**NOC3L, Nucleolar complex protein 3 homolog in Homo sapiens (entries 1 to 229 of 689)**

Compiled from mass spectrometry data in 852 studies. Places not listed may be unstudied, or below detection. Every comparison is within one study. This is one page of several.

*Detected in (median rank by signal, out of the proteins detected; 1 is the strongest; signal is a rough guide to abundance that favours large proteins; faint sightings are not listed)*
- 293T cells (Homo sapiens with Severe acute respiratory syndrome coronavirus 2) | no. 430 of 7600 (1 study)
- Huh7 cells (Homo sapiens with Severe acute respiratory syndrome coronavirus 2) | no. 510 of 7600 (1 study)
- Flp-In T-REx 293 cells | no. 540 of 8300 (1 study)
- skull | no. 490 of 5100 (1 study)
- MEL202 R625G-DEG cells | no. 630 of 7900 (1 study)
- SNU-423 cells | no. 580 of 6600 (1 study)
- SNU-C5 cells (Homo sapiens with Escherichia coli) | no. 680 of 9100 (1 study)
- HEK293 Flp-In cells | no. 680 of 8400 (1 study)
- NCI-H929 cells | no. 690 of 8500 (1 study)
- Huh7 cells (Homo sapiens with MERS coronavirus) | no. 620 of 6900 (1 study)
- A549 cells (Homo sapiens with Simian adenovirus Y25 with Severe acute respiratory syndrome coronavirus 2) | no. 600 of 6400 (1 study)
- vertebra | no. 590 of 5700 (1 study)
- Flp-In 293 cells | no. 690 of 7700 (1 study)
- proximal tubular epithelial cells | no. 630 of 6400 (1 study)
- SNU-C5 cells | no. 720 of 8000 (1 study)
- MDA-MB-231-LM2 cells | no. 610 of 5600 (1 study)
- Merkel cell carcinoma xenograft tumor (Homo sapiens with Mus musculus) | no. 880 of 11000 (1 study)
- cultured breast cell line | no. 740 of 6900 (1 study)
- cancer cell lines | no. 750 of 6900 (2 studies, 670 to 820)
- KYSE-270 cells | no. 810 of 8300 (1 study)
- N/TERT-1 keratinocytes | no. 740 of 6900 (1 study)
- JJN-3 cells | no. 830 of 8400 (1 study)
- PSN1 cells | no. 850 of 8900 (1 study)
- SK-MEL-2 cells | no. 740 of 6600 (1 study)
- KM12 cells | no. 720 of 5500 (2 studies, 380 to 1100)
- 1321N1 cells | no. 1000 of 11000 (1 study)
- A549 cells (Homo sapiens with Human adenovirus C serotype 5) | no. 760 of 5600 (1 study)
- LM2 cells | no. 870 of 7400 (1 study)
- vertebra bone marrow | no. 760 of 5400 (1 study)
- HaCaT cells (Homo sapiens with Human alphaherpesvirus 1) | no. 840 of 5800 (1 study)
- Hep3B2.1-7 cells | no. 920 of 6600 (1 study)
- KM12C cells | no. 930 of 6800 (1 study)
- 293T cells | no. 830 of 5400 (2 studies, 410 to 1300)
- HEK293T cells (Homo sapiens with Severe acute respiratory syndrome coronavirus 2) | no. 830 of 5200 (1 study)
- RC-K8 cells | no. 1000 of 7800 (1 study)
- T-REx-293 cells | no. 980 of 7100 (2 studies, 940 to 1000)
- GP2d cells | no. 920 of 6200 (1 study)
- THP-1 macrophages (Homo sapiens with Vaccinia virus) | no. 1000 of 7200 (1 study)
- pelvis bone marrow | no. 880 of 5500 (1 study)
- ovarian clear cell carcinoma cells | no. 930 of 6100 (1 study)
- fibroblasts (Homo sapiens with Human betaherpesvirus 5) | no. 1000 of 6900 (1 study)
- giant cell tumor of bone cells | no. 1100 of 7000 (1 study)
- D283 Med cells | no. 1200 of 9600 (1 study)
- HMy2.C1R cells | no. 1100 of 7700 (1 study)
- MelJuSo cells | no. 910 of 5000 (2 studies, 820 to 990)
- RKO cells | no. 950 of 5200 (9 studies, middle half 770 to 1100)
- KM12SM cells | no. 1100 of 6700 (1 study)
- LS180 cells | no. 1400 of 11000 (1 study)
- cultured cancer cells | no. 1200 of 8300 (1 study)
- A375R cells | no. 1000 of 5600 (1 study)
- Ewing sarcoma xenograft tumors (Homo sapiens with Mus musculus) | no. 1000 of 5600 (1 study)
- hTERT RPE-1 cells | no. 1200 of 7100 (3 studies, 1200 to 2400)
- pelvis | no. 1100 of 5400 (1 study)
- SK-MEL-147 cells | no. 1300 of 8000 (1 study)
- 1BR3-hTERT cells | no. 1200 of 7400 (1 study)
- embryonic stem cells | no. 1200 of 7100 (6 studies, 1000 to 2700)
- SK-BR-3 cells | no. 1100 of 5600 (1 study)
- HFFF-TERT fibroblasts (Homo sapiens with Human betaherpesvirus 5) | no. 1200 of 7000 (2 studies, 890 to 1600)
- T-ALL cells | no. 1300 of 7500 (1 study)
- KCNR cells | no. 1400 of 8700 (1 study)
- MDA-MB-435 cells | no. 680 of 2000 (1 study)
- UT-7 cells | no. 1100 of 5900 (1 study)
- PLB-985 cells | no. 1200 of 5900 (1 study)
- dermal microvascular endothelial cells | no. 1200 of 6700 (2 studies, 910 to 1600)
- 451Lu cells | no. 950 of 4000 (1 study)
- HMC3 cells | no. 1400 of 8100 (2 studies, 1100 to 1600)
- A375 cells | no. 1200 of 6000 (12 studies, middle half 900 to 1400)
- imBMEP-A cells | no. 930 of 3500 (1 study)
- HT-1080 cells | no. 1100 of 5000 (5 studies, 1100 to 3100)
- iPSC-derived cardiac cells | no. 1300 of 6800 (1 study)
- SET-2 cells | no. 1200 of 5900 (1 study)
- A549 cells (Homo sapiens with Influenza A virus) | no. 1400 of 7100 (4 studies, 600 to 2000)
- SEM cells | no. 1500 of 8100 (1 study)
- SF188 cells | no. 850 of 2800 (1 study)
- HEK293 cells | no. 1300 of 6100 (41 studies, middle half 900 to 1600)
- SU.86.86 cells | no. 1400 of 7900 (1 study)
- HAP1 cells | no. 1400 of 7100 (11 studies, middle half 940 to 1800)
- HCT116 cells | no. 1200 of 5400 (32 studies, middle half 860 to 1500)
- urothelial tumoroids | no. 1000 of 3800 (1 study)
- MRC-5 cells (Homo sapiens with Simian adenovirus Y25 with Severe acute respiratory syndrome coronavirus 2) | no. 1300 of 5900 (1 study)
- SK-MEL-28 cells | no. 1700 of 11000 (1 study)
- U1 cells (Homo sapiens with Human immunodeficiency virus 1) | no. 1300 of 6400 (1 study)
- SW1990 cells | no. 1400 of 7000 (1 study)
- JeKo-1 cells | no. 1200 of 5500 (1 study)
- TIG-3 cells | no. 1400 of 6700 (1 study)
- HEK293T cells | no. 1200 of 5600 (40 studies, middle half 830 to 1700)
- U937 cells | no. 1300 of 5800 (5 studies, 760 to 1600)
- OVCAR-8 cells | no. 1300 of 6300 (2 studies, 1000 to 1700)
- MM6 cells | no. 1300 of 5900 (1 study)
- Kasumi-1 cells | no. 1100 of 4200 (3 studies, 970 to 2200)
- prostate tumor orthograft (Homo sapiens with Mus musculus) | no. 920 of 3000 (1 study)
- valve interstitial cells | no. 1500 of 7600 (1 study)
- MRC-5 cells | no. 1200 of 4700 (2 studies, 950 to 1400)
- fibroblasts | no. 1400 of 6800 (5 studies, 890 to 2200)
- A549-hACE2 cells (Homo sapiens with Severe acute respiratory syndrome coronavirus 2) | no. 1400 of 6700 (1 study)
- H4 cells | no. 1300 of 5100 (1 study)
- KG-1 cells | no. 1400 of 6000 (1 study)
- HL-60 cells | no. 1300 of 5500 (4 studies, 690 to 2300)
- CHP-212 cells | no. 780 of 1900 (1 study)
- HEL92.1.7 cells | no. 1400 of 5800 (1 study)
- HFFF-TERT fibroblasts | no. 1500 of 6900 (2 studies, 1300 to 1600)
- MEG-01 cells | no. 1500 of 7300 (2 studies, 1500 to 1600)
- U251 cells | no. 1500 of 6600 (2 studies, 620 to 2300)
- PEO1 cells | no. 1400 of 6300 (1 study)
- RS4;11 cells | no. 1400 of 5800 (1 study)
- HFFF-TERT fibroblasts (Homo sapiens with Vaccinia virus) | no. 1500 of 6900 (2 studies, 1300 to 1700)
- EOL-1 cells | no. 1400 of 5900 (1 study)
- OCI-AML2 cells | no. 1300 of 5200 (2 studies, 1100 to 1600)
- K029A cells | no. 1500 of 6600 (1 study)
- OV231 cells | no. 1600 of 7200 (1 study)
- A549-hACE2 cells | no. 1500 of 6700 (1 study)
- head and neck squamous cell carcinoma tumor | no. 1800 of 9200 (1 study)
- HFFF-TERT fibroblasts (Homo sapiens with human cytomegalovirus) | no. 1400 of 5800 (1 study)
- fibroblasts (Homo sapiens with Murine respirovirus) | no. 1600 of 7300 (1 study)
- SH-SY5Y cells | no. 1600 of 7300 (14 studies, middle half 1300 to 2500)
- MD55A3 cells | no. 1600 of 7700 (1 study)
- Huh7 cells (Homo sapiens with SARS coronavirus) | no. 1500 of 6500 (1 study)
- SK-N-BE(2) cells (Homo sapiens with Human alphaherpesvirus 3) | no. 1400 of 5600 (1 study)
- SiHa cells (Homo sapiens with Human papillomavirus type 16) | no. 1200 of 3900 (1 study)
- BLM cells | no. 1600 of 7700 (1 study)
- SKM-1 cells | no. 1500 of 6000 (1 study)
- NALM-6 cells | no. 1700 of 8100 (1 study)
- gastric cancer cell lines | no. 1600 of 7500 (1 study)
- osteosarcoma cells | no. 1600 of 7100 (1 study)
- MIA PaCa-2 cells | no. 1500 of 6100 (9 studies, middle half 1300 to 1800)
- hESC-derived organoids | no. 1600 of 7200 (1 study)
- OVCAR-3 cells | no. 1800 of 8700 (2 studies, 1700 to 1900)
- SW480 and SW620 cells | no. 1200 of 3700 (1 study)
- T24 cells | no. 1500 of 5700 (3 studies, 620 to 2900)
- prostate cancer cells | no. 1800 of 8400 (2 studies, 1300 to 2300)
- Huh7 cells | no. 1700 of 7300 (10 studies, middle half 1100 to 2000)
- TEX cells | no. 1600 of 6800 (1 study)
- SD-1 cells | no. 1500 of 5700 (1 study)
- Calu-3 cells | no. 1700 of 7400 (2 studies, 1300 to 2100)
- HFFF2 cells (Homo sapiens with Human betaherpesvirus 5) | no. 1600 of 6800 (1 study)
- VL-17A cells | no. 1500 of 6100 (1 study)
- astrocytes (Homo sapiens with Human immunodeficiency virus 1 with Severe acute respiratory syndrome coronavirus 2) | no. 1500 of 5600 (1 study)
- BT-20 cells | no. 1800 of 8100 (1 study)
- NCI-H1568 cells | no. 1700 of 7200 (1 study)
- SK-HEP-1 cells | no. 1200 of 3600 (1 study)
- OCI-AML5 cells | no. 1500 of 5900 (1 study)
- skull bone marrow | no. 1300 of 4300 (1 study)
- pancreatic cancer cells | no. 1600 of 6300 (3 studies, 720 to 1800)
- Expi293F cells | no. 1200 of 3400 (1 study)
- Patu-T cells | no. 1100 of 2800 (1 study)
- SIG-M5 cells | no. 1500 of 5800 (1 study)
- iPSC-derived cardiomyocyte differentiation culture | no. 1300 of 4400 (1 study)
- induced pluripotent stem cells | no. 1700 of 7500 (16 studies, middle half 1400 to 2200)
- Mono-Mac-6 cells | no. 1600 of 6000 (1 study)
- Caki-1 cells | no. 1200 of 3400 (1 study)
- iPSC-derived astrocytes (Homo sapiens with JC polyomavirus) | no. 1800 of 7600 (1 study)
- SW620 cells | no. 1700 of 6700 (4 studies, 930 to 2400)
- OE33 cells | no. 1400 of 4600 (2 studies, 1300 to 1400)
- ME-1 cells | no. 1600 of 5800 (1 study)
- HFFF2 cells | no. 1700 of 6700 (1 study)
- KM12L4a cells | no. 1600 of 5600 (1 study)
- A549-ACE2 cells (Homo sapiens with Severe acute respiratory syndrome coronavirus 2) | no. 1600 of 5700 (3 studies, 1100 to 1700)
- KG-1a cells | no. 1600 of 6000 (1 study)
- U2OS cells | no. 1500 of 5000 (19 studies, middle half 1000 to 2000)
- WM239A cells | no. 1800 of 7200 (1 study)
- kidney tubular epithelial cells | no. 2000 of 9200 (1 study)
- LNCaP AI cells | no. 1700 of 6700 (1 study)
- astrocytes (Homo sapiens with Severe acute respiratory syndrome coronavirus 2) | no. 1600 of 5600 (1 study)
- A549 cells | no. 1700 of 6300 (25 studies, middle half 1200 to 2100)
- Calu-3 cells (Homo sapiens with Severe acute respiratory syndrome coronavirus 2) | no. 1800 of 7400 (4 studies, 1300 to 2500)
- urothelial tumor cells | no. 1300 of 3700 (1 study)
- SaOS-2 cells | no. 1500 of 5400 (2 studies, 1500 to 1600)
- tumor pericytes | no. 1600 of 5600 (1 study)
- CD34+ hematopoietic stem/progenitor cells | no. 1800 of 7000 (1 study)
- trophectoderm-like cells | no. 2000 of 8600 (1 study)
- A549-ACE2 cells (Homo sapiens with Severe acute respiratory syndrome-related coronavirus) | no. 1600 of 5700 (1 study)
- NBL-S cells | no. 1300 of 3900 (1 study)
- DU145 cells | no. 1700 of 6200 (2 studies, 1000 to 2400)
- bladder cancer cell lines | no. 1500 of 4900 (1 study)
- RD cells | no. 1900 of 7700 (2 studies, 1400 to 2400)
- HCT-15 cells | no. 1600 of 5400 (1 study)
- A549-ACE2 cells | no. 1700 of 5700 (3 studies, 1200 to 1700)
- HepG2 cells | no. 1800 of 7000 (16 studies, middle half 1500 to 2800)
- SUM159PT cells | no. 1700 of 5600 (5 studies, 750 to 2700)
- iPSC-derived endothelial cells | no. 1800 of 6700 (1 study)
- limbal epithelial stem cells | no. 1400 of 4100 (1 study)
- Caco-2 cells | no. 1700 of 6000 (4 studies, 1000 to 3600)
- PC-3 and PC-3M cells | no. 1100 of 2600 (1 study)
- COR-L24 cells | no. 2100 of 8500 (1 study)
- NLF cells | no. 1300 of 3600 (1 study)
- CHME3 cells | no. 1400 of 3800 (1 study)
- A549 cells (Homo sapiens with Influenza B virus) | no. 1700 of 5300 (1 study)
- fibroblasts (Homo sapiens with human cytomegalovirus) | no. 1800 of 6600 (1 study)
- A431 cells | no. 2000 of 8000 (2 studies, 1500 to 2600)
- ARPE-19 cells | no. 1800 of 6600 (2 studies, 1300 to 2300)
- RH36 cells | no. 1500 of 4300 (1 study)
- lymphoblastoid cells | no. 1400 of 3600 (2 studies, 840 to 1900)
- MOLM-13 cells | no. 1800 of 5800 (3 studies, 1400 to 1800)
- bone marrow plasma cells | no. 1600 of 4900 (2 studies, 1500 to 1700)
- BT-549 cells | no. 2000 of 7200 (2 studies, 1800 to 2200)
- MOLT-4 cells | no. 1700 of 5600 (2 studies, 1400 to 2000)
- cervical squamous cell carcinoma cells | no. 1800 of 6300 (1 study)
- LM3 cells | no. 1700 of 5300 (1 study)
- MDA-MB-231 cells | no. 1600 of 4700 (27 studies, middle half 1300 to 2000)
- K562 cells | no. 1800 of 6200 (20 studies, middle half 1200 to 2300)
- SK-MEL-239 cells | no. 1600 of 4700 (1 study)
- ML-2 cells | no. 1800 of 5800 (1 study)
- Ishikawa cells | no. 1900 of 6800 (1 study)
- CD4+ T cells | no. 2100 of 7700 (2 studies, 820 to 3300)
- mesenchymal stem cells | no. 1900 of 6300 (3 studies, 790 to 2000)
- MCF7 and T47D cells | no. 2000 of 7400 (1 study)
- Jurkat cells | no. 1900 of 6500 (15 studies, middle half 1500 to 2300)
- LUHMES cells | no. 1600 of 4700 (2 studies, 1000 to 2300)
- cancer-associated fibroblasts | no. 2000 of 6700 (2 studies, 1500 to 2400)
- MAST109 cells | no. 2200 of 8700 (1 study)
- HaCaT cells | no. 2000 of 7100 (4 studies, 860 to 2500)
- Caco-2 cells (Homo sapiens with Severe acute respiratory syndrome coronavirus 2) | no. 1700 of 5100 (4 studies, 1500 to 2500)
- A431/CCKBR cells | no. 1400 of 3500 (1 study)
- MCF10A cells | no. 1900 of 6000 (8 studies, middle half 1200 to 2300)
- Mast97 cells | no. 2200 of 8700 (1 study)
- iPSC-derived neural cells | no. 2200 of 8300 (1 study)
- liver sinusoidal endothelial cells | no. 2000 of 6800 (1 study)
- HPNE cells | no. 1700 of 4900 (1 study)
- BT-474 cells | no. 1900 of 6100 (3 studies, 930 to 2400)
- NCI-H2030 cells | no. 1800 of 5600 (2 studies, 1200 to 2400)
- neuroblastoma cells | no. 1500 of 3800 (1 study)
- OCI-Ly1 cells | no. 2200 of 7900 (1 study)
- myospheres | no. 1200 of 2500 (1 study)
- 143B cells | no. 1700 of 4500 (1 study)
- articular chondrocytes | no. 2100 of 7200 (1 study)
- NCI-H660 cells | no. 2400 of 9500 (1 study)
- colorectal cancer organoids | no. 2000 of 6300 (2 studies, 1400 to 2600)
- PL-21 cells | no. 1900 of 5700 (1 study)
- HUVEC-CS cells | no. 1900 of 5900 (1 study)